== E9PNW4 (CD59 glycoprotein), Homo sapiens ==

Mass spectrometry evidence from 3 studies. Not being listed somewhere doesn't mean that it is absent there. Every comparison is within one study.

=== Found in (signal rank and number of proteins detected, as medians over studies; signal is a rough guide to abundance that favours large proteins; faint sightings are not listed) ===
  lung microvascular endothelial cells [#19 of 4600 (1 study)]
  HepaRG cells [#460 of 2200 (1 study)]
  OMM2.3 cells [#1000 of 3300 (1 study)]